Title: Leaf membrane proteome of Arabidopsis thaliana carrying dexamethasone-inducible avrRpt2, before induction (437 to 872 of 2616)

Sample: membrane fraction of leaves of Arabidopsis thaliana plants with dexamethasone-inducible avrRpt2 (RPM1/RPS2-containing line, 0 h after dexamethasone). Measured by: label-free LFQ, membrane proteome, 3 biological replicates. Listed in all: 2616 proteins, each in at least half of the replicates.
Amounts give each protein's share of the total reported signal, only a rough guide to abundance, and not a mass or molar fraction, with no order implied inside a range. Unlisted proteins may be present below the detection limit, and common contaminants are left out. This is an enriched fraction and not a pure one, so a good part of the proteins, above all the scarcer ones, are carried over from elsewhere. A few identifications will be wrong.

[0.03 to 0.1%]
Gene name,Description,Known location
ABCC14,ABC transporter C family member 14,membrane
AHA11,"ATPase 11, plasma membrane-type",membrane
AHA2,"ATPase 2, plasma membrane-type",cell membrane
AIG2B,Protein AIG2 B,
ALDH2C4,Aldehyde dehydrogenase family 2 member C4,cytoplasm and cytosol
ARF1,ADP-ribosylation factor 1,Golgi and endosome
ASN2,Asparagine synthetase [glutamine-hydrolyzing] 2,
At1g07660,Histone H4,nucleus and chromosome
At1g09640,Probable elongation factor 1-gamma 1,
At1g64330,myosin heavy chain-related,
At2g02050,NADH dehydrogenase [ubiquinone] 1 beta subcomplex subunit 7,mitochondrion
AT2G34430.1,light-harvesting chlorophyll-protein complex II subunit B1,
At2g37660,"Uncharacterized protein At2g37660, chloroplastic",plastid and chloroplast
AT2G37970.1,SOUL heme-binding family protein,
At3g02880,Probable inactive receptor kinase At3g02880,membrane
AT3G27160.1,Ribosomal protein S21 family protein,
AT3G53990.1,Adenine nucleotide alpha hydrolases-like superfamily protein,
At3g58610,"Ketol-acid reductoisomerase, chloroplastic",plastid and chloroplast
At4g02580,"NADH dehydrogenase [ubiquinone] flavoprotein 2, mitochondrial",mitochondrion
AT4G10060.1,"Beta-glucosidase, GBA2 type family protein",
At4g17560,Large ribosomal subunit protein bL19cz,plastid and chloroplast
At4g22670,FAM10 family protein At4g22670,
AT4G22690,"cytochrome P450, family 706, subfamily A, polypeptide 1",
At4g34450,Coatomer subunit gamma,cytoplasm and Golgi
AT4G38220,Peptidase M20/M25/M40 family protein,
ATJ3,Chaperone protein dnaJ 3,membrane
ATPC,"ATP synthase subunit gamma, mitochondrial",mitochondrion
BTR1,Protein BTR1,cytoplasm
CAM6/CAM7,Calmodulin-6,
CCH,Copper transport protein CCH,
CHLI1,"Magnesium-chelatase subunit ChlI-1, chloroplastic",plastid and chloroplast
COPT5,Copper transporter 5,membrane
COR15B,"Protein COLD-REGULATED 15B, chloroplastic",plastid and chloroplast
CORI3,Cystine lyase CORI3,
COX5B-1,"Cytochrome c oxidase subunit 5b-1, mitochondrial",mitochondrion
COX5B-2,"Cytochrome c oxidase subunit 5b-2, mitochondrial",mitochondrion
CPEFG,"Elongation factor G, chloroplastic",plastid and chloroplast
CPK3,Calcium-dependent protein kinase 3,cytoplasm and nucleus
CRT2,Calreticulin-2,endoplasmic reticulum
CYC1-2,"Cytochrome c1 2, heme protein, mitochondrial",mitochondrion
CYFBP,"Fructose-1,6-bisphosphatase, cytosolic",cytoplasm and nucleus
CYP74A,"Allene oxide synthase, chloroplastic",plastid and chloroplast
CYTB5-D,Cytochrome B5 isoform D,endoplasmic reticulum
DHAR1,"Glutathione S-transferase DHAR1, mitochondrial",mitochondrion and cytoplasm
DIT2-1,"Dicarboxylate transporter 2.1, chloroplastic",plastid and chloroplast
FTSH5,"ATP-dependent zinc metalloprotease FTSH 5, chloroplastic",plastid and chloroplast
FUM2,Fumarate hydratase 2,cytoplasm and cytosol
GLO2,Glycolate oxidase 2,peroxisome
GLX1,Lactoylglutathione lyase GLX1,
GRF4,14-3-3-like protein GF14 phi,nucleus and cytoplasm
GRF9,14-3-3-like protein GF14 mu,nucleus and cytoplasm
GSA2,"Glutamate-1-semialdehyde 2,1-aminomutase 2, chloroplastic",plastid and chloroplast
GSTF10,Glutathione S-transferase F10,cytoplasm and cytosol
GSTF7,Glutathione S-transferase F7,cytoplasm and cytosol
HIR2,Hypersensitive-induced response protein 2,cell membrane
HSP70-3,Heat shock 70 kDa protein 3,cytoplasm and nucleus
IPT3,"Adenylate isopentenyltransferase 3, chloroplastic",plastid and chloroplast
KEA1,"K(+) efflux antiporter 1, chloroplastic",plastid and chloroplast
LHCB4.1,"Chlorophyll a-b binding protein CP29.1, chloroplastic",plastid and chloroplast
LTP5,Non-specific lipid-transfer protein 5,
LTPG6,Non-specific lipid transfer protein GPI-anchored 6,cell membrane
MBP1,Myrosinase-binding protein 1,
METK3,S-adenosylmethionine synthase 3,cytoplasm
MLP423,MLP-like protein 423,
MS2,5-methyltetrahydropteroyltriglutamate--homocysteine methyltransferase 2,cytoplasm and cytosol
P23-1,Co-chaperone protein p23-1,cytoplasm and nucleus
PAB2,Polyadenylate-binding protein 2,cytoplasm and nucleus
PAD1,Proteasome subunit alpha type-7-A,cytoplasm and nucleus
PAF1,Proteasome subunit alpha type-1-A,cytoplasm and nucleus
PAG1,Proteasome subunit alpha type-3,cytoplasm and nucleus
PAP6,"Plastid-lipid-associated protein 6, chloroplastic",plastid and chloroplast
PBA1,Proteasome subunit beta type-6,cytoplasm and nucleus
PDF2.2,Defensin-like protein 2,secreted
PDIL1-2,Protein disulfide isomerase-like 1-2,endoplasmic reticulum
PDIL1-4,Protein disulfide isomerase-like 1-4,endoplasmic reticulum and Golgi
PGM1,"2,3-bisphosphoglycerate-independent phosphoglycerate mutase 1",cytoplasm
PHB2,"Prohibitin-2, mitochondrial",mitochondrion
PIP2-7,Aquaporin PIP2-7,cell membrane
PME3,Pectinesterase/pectinesterase inhibitor 3,secreted and extracellular space
PORC,"Protochlorophyllide reductase C, chloroplastic",plastid and chloroplast
PRXIIE,"Peroxiredoxin-2E, chloroplastic",plastid and chloroplast
PRXQ,"Peroxiredoxin Q, chloroplastic",plastid and chloroplast
PSAG,"Photosystem I reaction center subunit V, chloroplastic",plastid and chloroplast
psbA,Photosystem II protein D1,plastid and chloroplast
PSRP2,Small ribosomal subunit protein cS22,plastid and chloroplast
PSRP5,Large ribosomal subunit protein cL37,plastid and chloroplast
QCR7-1,"Cytochrome b-c1 complex subunit 7-1, mitochondrial",mitochondrion
RABA4A,Ras-related protein RABA4a,cell membrane
REM10,B3 domain-containing protein REM10,nucleus
RPE,"Ribulose-5-phosphate-3-epimerase, chloroplastic",plastid and chloroplast
RPL13AA,Large ribosomal subunit protein uL13z,
RPL14A,Large ribosomal subunit protein eL14z,
RPL17,Large ribosomal subunit protein bL17c,plastid and chloroplast
RPL17B,Large ribosomal subunit protein uL22y,
RPL22C,Large ribosomal subunit protein eL22y,
rpl32,Large ribosomal subunit protein bL32c,plastid and chloroplast
RPL32B,Large ribosomal subunit protein eL32y,
RPL35AB,Large ribosomal subunit protein eL33z,
RPP1C,Large ribosomal subunit protein P1y,
RPS1,Small ribosomal subunit protein bS1c,plastid and chloroplast
RPS16-1,Small ribosomal subunit protein bS16cy,plastid and chloroplast
RPS23B/RPS23A,Small ribosomal subunit protein uS12y,
RPS27B/RPS27A,Small ribosomal subunit protein eS27y,
RPS3AB,Small ribosomal subunit protein eS1y,cytoplasm
RPS9,Small ribosomal subunit protein uS9c,plastid and chloroplast
RPT1A,26S proteasome regulatory subunit 7 homolog A,cytoplasm and nucleus
RRF,"Ribosome-recycling factor, chloroplastic",plastid and chloroplast
SAM1,S-adenosylmethionine synthase 1,cytoplasm
SDH,Sorbitol dehydrogenase,mitochondrion and cell membrane
SDH1-1,"Succinate dehydrogenase [ubiquinone] flavoprotein subunit 1, mitochondrial",mitochondrion
SDH5,"Succinate dehydrogenase subunit 5, mitochondrial",mitochondrion
SYP132,Syntaxin-132,cell membrane
SYP71,Syntaxin-71,membrane
SYT1,Synaptotagmin-1,cell membrane and endosome membrane
TIC62,"Protein TIC 62, chloroplastic",plastid and chloroplast
TIF3I1,Eukaryotic translation initiation factor 3 subunit I,cytoplasm
TMN9,Transmembrane 9 superfamily member 9,endosome membrane and Golgi
TOM2AH2,Tetraspanin-18,membrane and vacuole
UCR1-1/UCR1-2,"Cytochrome b-c1 complex subunit Rieske-1, mitochondrial",mitochondrion
VHA-a2,V-type proton ATPase subunit a2,vacuole
VTI11,Vesicle transport v-SNARE 11,Golgi and prevacuolar compartment membrane
WAK1,Wall-associated receptor kinase 1,membrane

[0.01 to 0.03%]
Gene,Description,Known location
AAC2,"ADP,ATP carrier protein 2, mitochondrial",mitochondrion
AAE3,Oxalate--CoA ligase,cytoplasm
ABCC1,ABC transporter C family member 1,vacuole
ABCG32,ABC transporter G family member 32,cell membrane
ACBP6,Acyl-CoA-binding domain-containing protein 6,cytoplasm and cell membrane
ACR11,ACT domain-containing protein ACR11,plastid and chloroplast
ADF3,Actin-depolymerizing factor 3,cytoplasm and cytoskeleton
AHA3,"ATPase 3, plasma membrane-type",cell membrane
AIR12,Auxin-induced in root cultures protein 12,cell membrane
ALDH2B4,"Aldehyde dehydrogenase family 2 member B4, mitochondrial",mitochondrion
ALDH3F1,Aldehyde dehydrogenase family 3 member F1,
AMC4,Metacaspase-4,cytoplasm and cytosol
ANN2,Annexin D2,cytoplasm and cytosol
AOR,"NADPH-dependent alkenal/one oxidoreductase, chloroplastic",plastid and chloroplast
APM1,Aminopeptidase M1,membrane and microsome membrane
APS1,"Glucose-1-phosphate adenylyltransferase small subunit, chloroplastic",plastid and chloroplast
ARL8A,ADP-ribosylation factor-like protein 8a,late endosome membrane and lysosome
ASP5,"Aspartate aminotransferase, chloroplastic",plastid and chloroplast
At1g03680,"Thioredoxin M1, chloroplastic",plastid and chloroplast
At1g04170,eukaryotic translation initiation factor 2 gamma subunit,
At1g09620,"Leucine--tRNA ligase, cytoplasmic",cytoplasm and cytosol
AT1G09850.1,xylem bark cysteine peptidase 3,
AT1G10590,"Nucleic acid-binding, OB-fold-like protein",
AT1G17100.1,SOUL heme-binding family protein,
At1g19450,Sugar transporter ERD6-like 4,membrane
At1g23190,"Probable phosphoglucomutase, cytoplasmic 1",cytoplasm
At1g26850,Probable methyltransferase PMT2,Golgi
AT1G29250.1,Alba DNA/RNA-binding protein,
At1g29470,Probable methyltransferase PMT24,Golgi
At1g29530,unknown protein,
At1g29880,"Glycine--tRNA ligase, mitochondrial 1",mitochondrion and cytoplasm
At1g33810,unknown protein,
At1g42960,expressed protein localized to the inner membrane of the chloroplast.,
At1g51650,"ATP synthase subunit epsilon, mitochondrial",mitochondrion
AT1G51805.1,Leucine-rich repeat protein kinase family protein,
At1g52780,Protein of unknown function (DUF2921),
At1g53430,Probable LRR receptor-like serine/threonine-protein kinase At1g53430,membrane
AT1G55450,S-adenosyl-L-methionine-dependent methyltransferases superfamily protein,
At1g56190,"Phosphoglycerate kinase 2, chloroplastic",plastid and chloroplast
At1g62020,Coatomer subunit alpha-1,cytoplasm and Golgi
At1g71500,Rieske (2Fe-2S) domain-containing protein,
At1g73230,Nascent polypeptide-associated complex subunit beta,
At1g75220,Sugar transporter ERD6-like 6,membrane
At1g79010,"NADH dehydrogenase [ubiquinone] iron-sulfur protein 8-A, mitochondrial",mitochondrion
AT2G10940,Bifunctional inhibitor/lipid-transfer protein/seed storage 2S albumin superfamily protein,
At2g20360,"NADH dehydrogenase [ubiquinone] 1 alpha subcomplex subunit 9, mitochondrial",mitochondrion
At2g20420,"Succinate--CoA ligase [ADP-forming] subunit beta, mitochondrial",mitochondrion
At2g23120,"Late embryogenesis abundant protein, group 6",
AT2G24420,DNA repair ATPase-related,
At2g33210,"Chaperonin CPN60-like 1, mitochondrial",mitochondrion
At2g40290,Eukaryotic translation initiation factor 2 subunit alpha homolog,
At2g47710,Adenine nucleotide alpha hydrolases-like superfamily protein,
At3g02730,"Thioredoxin F1, chloroplastic",plastid and chloroplast
AT3G07480.1,2Fe-2S ferredoxin-like superfamily protein,
At3g12390,Nascent polypeptide-associated complex subunit alpha-like protein 1,
At3g15360,"Thioredoxin M4, chloroplastic",plastid and chloroplast
At3g15980,Coatomer subunit beta'-3,cytoplasm and Golgi
At3g20820,Leucine-rich repeat (LRR) family protein,
AT3G23600,alpha/beta-Hydrolases superfamily protein,
At3g47070,"LOCATED IN: thylakoid, chloroplast thylakoid membrane, chloroplast, chloroplast envelope",
At3g48140,B12D protein,
AT3G52230.1,unknown protein,
AT3G52990,Pyruvate kinase family protein,
At3g54400,Eukaryotic aspartyl protease family protein,
At3g55410,"2-oxoglutarate dehydrogenase, E1 component",
At3g62360,Carbohydrate-binding-like fold,
AT3G63160.1,FUNCTIONS IN: molecular_function unknown,
At4g02530,"Thylakoid lumenal 16.5 kDa protein, chloroplastic",plastid and chloroplast
At4g10480,Nascent polypeptide-associated complex subunit alpha-like protein 4,
AT4G21105,cytochrome-c oxidases,
AT4G22010.1,SKU5 similar 4,
At4g27585,SPFH/Band 7/PHB domain-containing membrane-associated protein family,
At4g30010,unknown protein,
At4g31490/At4g31480,Coatomer subunit beta-2,cytoplasm and Golgi
At4g32285,Probable clathrin assembly protein At4g32285,membrane and clathrin-coated pit
AT4G33625,FUNCTIONS IN: molecular_function unknown,
At5g01750,Protein LURP-one-related 15,
At5g06290,"2-Cys peroxiredoxin BAS1-like, chloroplastic",plastid and chloroplast
AT5G08540.1,unknown protein,
At5g16590,Probable inactive receptor kinase At5g16590,cell membrane
AT5G16660.2,unknown protein,
At5g22880/At3g46030/At5g59910/…,Histone H2B.10,nucleus and chromosome
AT5G36790.3,Haloacid dehalogenase-like hydrolase (HAD) superfamily protein,
At5g39590,TLD-domain containing nucleolar protein,
At5g43830,Aluminium induced protein with YGL and LRDR motifs,
At5g55070,"Dihydrolipoyllysine-residue succinyltransferase component of 2-oxoglutarate dehydrogenase complex 1, mitochondrial",mitochondrion
At5g58330,"Malate dehydrogenase [NADP], chloroplastic",plastid and chloroplast
atpE,"ATP synthase epsilon chain, chloroplastic",plastid and chloroplast
ATX1,Copper transport protein ATX1,cytoplasm and cytosol
AXS1,UDP-D-apiose/UDP-D-xylose synthase 1,cytoplasm
BAG7,BAG family molecular chaperone regulator 7,endoplasmic reticulum
BAM3,"Beta-amylase 3, chloroplastic",plastid and chloroplast
BIP2,Heat shock 70 kDa protein BIP2,endoplasmic reticulum and nucleus
BSK1,Serine/threonine-protein kinase BSK1,cell membrane
CAC2,"Biotin carboxylase, chloroplastic",plastid and chloroplast
CAD9,Probable cinnamyl alcohol dehydrogenase 9,
CAP1,Cyclase-associated protein 1,
CAS,"Calcium sensing receptor, chloroplastic",plastid and chloroplast
CAS1,Cycloartenol synthase,
CBR2,NADH-cytochrome b5 reductase-like protein,mitochondrion
CCT2,T-complex protein 1 subunit beta,cytoplasm
CCT3,T-complex protein 1 subunit gamma,cytoplasm
CCT7,T-complex protein 1 subunit eta,cytoplasm
CCT8,T-complex protein 1 subunit theta,cytoplasm
CESA1,Cellulose synthase A catalytic subunit 1 [UDP-forming],cell membrane
CESA3,Cellulose synthase A catalytic subunit 3 [UDP-forming],cell membrane and Golgi
CGR2,Probable pectin methylesterase CGR2,Golgi
CHLP,"Geranylgeranyl diphosphate reductase, chloroplastic",plastid and chloroplast
CIB22,NADH dehydrogenase [ubiquinone] 1 beta subcomplex subunit 9,mitochondrion
CLB,Calcium-dependent lipid-binding protein,nucleus
CML12,Calmodulin-like protein 12,
COR15A,"Protein COLD-REGULATED 15A, chloroplastic",plastid and chloroplast
COX2,Cytochrome c oxidase subunit 2,mitochondrion
CPN60B2,"Chaperonin 60 subunit beta 2, chloroplastic",plastid and chloroplast
CPX1,"Coproporphyrinogen-III oxidase 1, chloroplastic",plastid and chloroplast
CRK10,Cysteine-rich receptor-like protein kinase 10,membrane
CRT3,Calreticulin-3,endoplasmic reticulum
CSD2,"Superoxide dismutase [Cu-Zn] 2, chloroplastic",plastid and chloroplast
CURT1B,"Protein CURVATURE THYLAKOID 1B, chloroplastic",plastid and chloroplast
CYP18-4,Peptidyl-prolyl cis-trans isomerase CYP18-4,cytoplasm
CYP38,"Peptidyl-prolyl cis-trans isomerase CYP38, chloroplastic",plastid and chloroplast
CYP71B7,Cytochrome P450 71B7,membrane
CYP73A5,Trans-cinnamate 4-monooxygenase,membrane
CYP83B1,Cytochrome P450 83B1,membrane
CYP84A1,Cytochrome P450 84A1,membrane
CYS1,Cysteine proteinase inhibitor 1,
CYSC1,"Bifunctional L-3-cyanoalanine synthase/cysteine synthase C1, mitochondrial",mitochondrion
CYTB5-E,Cytochrome b5 isoform E,cell membrane and endoplasmic reticulum
CYTC-1,Cytochrome c-1,mitochondrion
DGR2,"Protein DUF642 L-GALACTONO-1,4-LACTONE-RESPONSIVE GENE 2",secreted and cell wall
DHAR3,"Glutathione S-transferase DHAR3, chloroplastic",plastid and chloroplast
DRP1E,Phragmoplastin DRP1E,cytoplasm and cytoskeleton
DRP2A,Dynamin-2A,cytoplasm and cytosol
E1 ALPHA,"Pyruvate dehydrogenase E1 component subunit alpha-1, mitochondrial",mitochondrion
EIF(ISO)4G1,Eukaryotic translation initiation factor isoform 4G-1,
FDH1,"Formate dehydrogenase, chloroplastic/mitochondrial",mitochondrion and plastid
FKBP62,Peptidyl-prolyl cis-trans isomerase FKBP62,cytoplasm and nucleus
FKFBP,"6-phosphofructo-2-kinase/fructose-2,6-bisphosphatase",membrane and cytoplasm
FLA1,Fasciclin-like arabinogalactan protein 1,secreted and extracellular space
FLA13,Fasciclin-like arabinogalactan protein 13,cell membrane
FLA7,Fasciclin-like arabinogalactan protein 7,cell membrane
FOLD2,Bifunctional protein FolD 2,
FRO1,"NADH dehydrogenase [ubiquinone] iron-sulfur protein 4, mitochondrial",mitochondrion
FSD1,"Superoxide dismutase [Fe] 1, chloroplastic",cell membrane and plastid
GAMMACA3,"Gamma carbonic anhydrase 3, mitochondrial",mitochondrion
GAMMACAL2,"Gamma carbonic anhydrase-like 2, mitochondrial",mitochondrion
GASA1,Gibberellin-regulated protein 1,secreted
GLDP2,"Glycine dehydrogenase (decarboxylating) 2, mitochondrial",mitochondrion
GLYR1,Glyoxylate/succinic semialdehyde reductase 1,cytoplasm and cytosol
GRXC2,Glutaredoxin-C2,cytoplasm
GSTL3,Glutathione S-transferase L3,cytoplasm and cytosol
GSTU19,Glutathione S-transferase U19,cytoplasm and cytosol
GSTU20,Glutathione S-transferase U20,nucleus and cytoplasm
GSTU5,Glutathione S-transferase U5,cytoplasm and cytosol
HCF136,"Photosystem II stability/assembly factor HCF136, chloroplastic",plastid and chloroplast
HEMC,"Porphobilinogen deaminase, chloroplastic",plastid and chloroplast
HIR1,Hypersensitive-induced response protein 1,cell membrane
HIR4,Hypersensitive-induced response protein 4,cell membrane
HIRD11,Dehydrin HIRD11,cytoplasm and nucleus
HOL1,Thiocyanate methyltransferase 1,
HPCA1,Leucine-rich repeat receptor protein kinase HPCA1,cell membrane
HSBP,Heat shock factor-binding protein,nucleus and cytoplasm
HSP70-7,"Heat shock 70 kDa protein 7, chloroplastic",plastid and chloroplast
HSP90-5,"Heat shock protein 90-5, chloroplastic",plastid and chloroplast
HXK1,Hexokinase-1,mitochondrion and nucleus
IMPA2,Importin subunit alpha-2,nucleus
ISPG,"4-hydroxy-3-methylbut-2-en-1-yl diphosphate synthase (ferredoxin), chloroplastic",plastid and chloroplast
JAL5,Jacalin-related lectin 5,
KAS1,"3-oxoacyl-[acyl-carrier-protein] synthase I, chloroplastic",plastid and chloroplast
KPNB1,Importin subunit beta-1,cytoplasm and nucleus
LACS6,"Long chain acyl-CoA synthetase 6, peroxisomal",peroxisome and glyoxysome membrane
LHCA4,"Chlorophyll a-b binding protein 4, chloroplastic",plastid and chloroplast
LHCB3,"Chlorophyll a-b binding protein 3, chloroplastic",plastid and chloroplast
LTA3,"Dihydrolipoyllysine-residue acetyltransferase component 1 of pyruvate dehydrogenase complex, mitochondrial",mitochondrion
LYM2,LysM domain-containing GPI-anchored protein 2,cell membrane
MDAR2,Monodehydroascorbate reductase 2,cytoplasm
MDAR5,"Monodehydroascorbate reductase, chloroplastic/mitochondrial",plastid and chloroplast
MES2,Methylesterase 2,
MIK2,MDIS1-interacting receptor like kinase 2,cell membrane
MIRO1,Mitochondrial Rho GTPase 1,mitochondrion
MLP43,MLP-like protein 43,
MP3,Probable steroid-binding protein 3,nucleus
MSD1,"Superoxide dismutase [Mn] 1, mitochondrial",mitochondrion
MSR4,"Peptide methionine sulfoxide reductase A4, chloroplastic",plastid and chloroplast
MSSP1,Monosaccharide-sensing protein 1,vacuole
MTACP2,"Acyl carrier protein 2, mitochondrial",mitochondrion
MTHFR2,Methylenetetrahydrofolate reductase (NADH) 2,
NAD9,NADH dehydrogenase [ubiquinone] iron-sulfur protein 3,mitochondrion
NAP1;1,Nucleosome assembly protein 1;1,nucleus and cytoplasm
NIA2,Nitrate reductase [NADH] 2,
NIR1,"Ferredoxin--nitrite reductase, chloroplastic",plastid and chloroplast
NMT2,Phosphoethanolamine N-methyltransferase 2,cytoplasm
NPF8.3,Protein NRT1/ PTR FAMILY 8.3,vacuole
NRAMP4,Metal transporter Nramp4,vacuole
NRP1,Nodulin-related protein 1,
NSP1,Thiohydroximate-O-sulfate sulfur/sulfate-lyase (nitrile-forming) NSP1,
NTF2,Nuclear transport factor 2,cytoplasm and nucleus
OASB,"Cysteine synthase, chloroplastic/chromoplastic",plastid and chloroplast
OOP,"Organellar oligopeptidase A, chloroplastic/mitochondrial",mitochondrion and plastid
OST48,Dolichyl-diphosphooligosaccharide--protein glycosyltransferase 48 kDa subunit,endoplasmic reticulum
P5CSA,Delta-1-pyrroline-5-carboxylate synthase A,
PAA2,Proteasome subunit alpha type-6-B,cytoplasm and nucleus
PAB4,Polyadenylate-binding protein 4,cytoplasm and nucleus
PAB8,Polyadenylate-binding protein 8,cytoplasm and nucleus
PAC1,Proteasome subunit alpha type-4-A,cytoplasm and nucleus
PBB1,Proteasome subunit beta type-7-A,cytoplasm and nucleus
PBF1,Proteasome subunit beta type-1,cytoplasm and nucleus
PBG1,Proteasome subunit beta type-4,cytoplasm and nucleus
PBL19,Probable serine/threonine-protein kinase PBL19,cell membrane
PDX11,Pyridoxal 5'-phosphate synthase subunit PDX1.1,cytoplasm
PEX14,Peroxisomal membrane protein PEX14,peroxisome
PFP-ALPHA1,Pyrophosphate--fructose 6-phosphate 1-phosphotransferase subunit alpha 1,cytoplasm
PGD2,"6-phosphogluconate dehydrogenase, decarboxylating 2",cytoplasm and cytosol
PIP1-5,Probable aquaporin PIP1-5,cell membrane
PIP2-2,Aquaporin PIP2-2,cell membrane
PIP2-6,Probable aquaporin PIP2-6,cell membrane
PIRL4,Plant intracellular Ras-group-related LRR protein 4,
PMM,Phosphomannomutase,cytoplasm
PPA6,"Soluble inorganic pyrophosphatase 6, chloroplastic",plastid and chloroplast
PPC1,Phosphoenolpyruvate carboxylase 1,cytoplasm
PPI1,Proton pump-interactor 1,cell membrane and endoplasmic reticulum
PPOX1,"Protoporphyrinogen oxidase 1, chloroplastic",plastid and chloroplast
PREP1,"Presequence protease 1, chloroplastic/mitochondrial",plastid and chloroplast
PSAH2/PSAH1,"Photosystem I reaction center subunit VI-2, chloroplastic",plastid and chloroplast
PSAL,"Photosystem I reaction center subunit XI, chloroplastic",plastid and chloroplast
PSB27-1,"Photosystem II repair protein PSB27-H1, chloroplastic",plastid and chloroplast
PSBS,"Photosystem II 22 kDa protein, chloroplastic",plastid and chloroplast
QCR9,"Cytochrome b-c1 complex subunit 9, mitochondrial",mitochondrion
RABA1C,Ras-related protein RABA1c,cell membrane
RABA2A,Ras-related protein RABA2a,endosome membrane and Golgi
RABA4B,Ras-related protein RABA4b,early endosome membrane and Golgi
RABB1B,Ras-related protein RABB1b,cell membrane
RABG3A,Ras-related protein RABG3a,cell membrane
REC1,Protein REDUCED CHLOROPLAST COVERAGE 1,nucleus and cytoplasm
RER4,"Protein RETICULATA-RELATED 4, chloroplastic",plastid and chloroplast
RGP2,UDP-arabinopyranose mutase 2,cytoplasm and cytosol
RHM1,"Trifunctional UDP-glucose 4,6-dehydratase/UDP-4-keto-6-deoxy-D-glucose 3,5-epimerase/UDP-4-keto-L-rhamnose-reductase RHM1",cytoplasm and cytosol
RIDA,"Reactive Intermediate Deaminase A, chloroplastic",plastid and chloroplast
RPL13,Large ribosomal subunit protein uL13c,plastid and chloroplast
RPL13D,Large ribosomal subunit protein eL13x,
RPL18B,Large ribosomal subunit protein eL18y,cytoplasm
RPL19B,Large ribosomal subunit protein eL19z,
RPL19C,Large ribosomal subunit protein eL19y,
rpl23-A,Large ribosomal subunit protein uL23cz/uL23cy,plastid and chloroplast
RPL27C,Large ribosomal subunit protein eL27x,
RPL28,Large ribosomal subunit protein bL28c,plastid and chloroplast
rpl33,Large ribosomal subunit protein bL33c,plastid and chloroplast
RPL35D,Large ribosomal subunit protein uL29w,
rpl36,Large ribosomal subunit protein bL36c,plastid and chloroplast
RPL7AB,Large ribosomal subunit protein eL8y,
RPL8C,Large ribosomal subunit protein uL2x,
RPL9,Large ribosomal subunit protein bL9c,plastid and chloroplast
RPN10,26S proteasome non-ATPase regulatory subunit 4 homolog,
RPN11,26S proteasome non-ATPase regulatory subunit 14 homolog,
RPN12A,26S proteasome non-ATPase regulatory subunit 8 homolog A,
RPN2,Dolichyl-diphosphooligosaccharide--protein glycosyltransferase subunit 2,endoplasmic reticulum
RPN2A,26S proteasome non-ATPase regulatory subunit 1 homolog A,
RPN3A,26S proteasome non-ATPase regulatory subunit 3 homolog A,
RPN5A/RPN5B,26S proteasome non-ATPase regulatory subunit 12 homolog A,cytoplasm and nucleus
RPN7,26S proteasome non-ATPase regulatory subunit 6 homolog,
RPS10,Small ribosomal subunit protein uS10c,plastid and chloroplast
RPS10B,Small ribosomal subunit protein eS10y,cytoplasm
RPS13,Small ribosomal subunit protein uS13c,plastid and chloroplast
RPS15D,Small ribosomal subunit protein uS19x,cytoplasm
RPS16B,Small ribosomal subunit protein uS9y,
RPS20B,Small ribosomal subunit protein uS10y,
RPS21C,Small ribosomal subunit protein eS21y,
RPS24A,Small ribosomal subunit protein eS24z,
RPS25B,Small ribosomal subunit protein eS25y,
RPS27D,Small ribosomal subunit protein eS27w,
RPS28A,Small ribosomal subunit protein eS28z/eS28y,
RPS29A,Small ribosomal subunit protein uS14z/uS14y/uS14x,
RPS30A,Small ribosomal subunit protein eS30z/eS30y/eS30x,
RPS3A,Small ribosomal subunit protein uS3z,
RPS3C,Small ribosomal subunit protein uS3x,
RPS7B,Small ribosomal subunit protein eS7y,
RPT2B,26S proteasome regulatory subunit 4 homolog B,cytoplasm and nucleus
RPT6A/RPT6B,26S proteasome regulatory subunit 8 homolog A,cytoplasm and nucleus
RTNLB1,Reticulon-like protein B1,endoplasmic reticulum and cell membrane
SAR1B,Small COPII coat GTPase SAR1B,endoplasmic reticulum and Golgi
SCAMP3,Secretory carrier-associated membrane protein 3,cell membrane and cytoplasmic vesicle
SDH2-1,"Succinate dehydrogenase [ubiquinone] iron-sulfur subunit 1, mitochondrial",mitochondrion
SFGH,S-formylglutathione hydrolase,
SPS1,Sucrose-phosphate synthase 1,
STP1,Sugar transport protein 1,cell membrane
THF1,"Protein THYLAKOID FORMATION 1, chloroplastic",plastid and chloroplast
TIC55,"Protein TIC 55, chloroplastic",plastid and chloroplast
TIF3A1,Eukaryotic translation initiation factor 3 subunit A,cytoplasm
TIF3C1,Eukaryotic translation initiation factor 3 subunit C,cytoplasm
TIF3F1,Eukaryotic translation initiation factor 3 subunit F,cytoplasm
TIG,"Trigger factor-like protein TIG, Chloroplastic",plastid and chloroplast
TL17,"Thylakoid lumenal 17.4 kDa protein, chloroplastic",plastid and chloroplast
TL29,"Thylakoid lumenal 29 kDa protein, chloroplastic",plastid and chloroplast
TMN12,Transmembrane 9 superfamily member 12,endosome membrane and Golgi
TMN3,Transmembrane 9 superfamily member 3,endosome membrane and Golgi
TOC159,"Translocase of chloroplast 159, chloroplastic",plastid and chloroplast
TOC75-3,"Protein TOC75-3, chloroplastic",plastid and chloroplast
TOM9-2,Mitochondrial import receptor subunit TOM9-2,mitochondrion
TPT,"Triose phosphate/phosphate translocator TPT, chloroplastic",plastid and chloroplast
TSN1,Ribonuclease TUDOR 1,cytoplasm and cytoplasmic granule
TUBB4,Tubulin beta-4 chain,cytoplasm and cytoskeleton
TUBB5,Tubulin beta-5 chain,cytoplasm and cytoskeleton
TUBB6,Tubulin beta-6 chain,cytoplasm and cytoskeleton
TUBB8,Tubulin beta-8 chain,cytoplasm and cytoskeleton
TUBB9,Tubulin beta-9 chain,cytoplasm and cytoskeleton
UBA1,Ubiquitin-activating enzyme E1 1,
UCRY,"Cytochrome b-c1 complex subunit 10, mitochondrial",mitochondrion
UGD2/UGD4,UDP-glucose 6-dehydrogenase 2,
UMK3,UMP-CMP kinase 3,cytoplasm and nucleus
VAMP711,Vesicle-associated membrane protein 711,vacuole and prevacuolar compartment membrane
VHA-E3,V-type proton ATPase subunit E3,vacuole
VLN2,Villin-2,cytoplasm and cytoskeleton
VLN3,Villin-3,cytoplasm and cytoskeleton
VTE3,"2-methyl-6-phytyl-1,4-hydroquinone methyltransferase, chloroplastic",plastid and chloroplast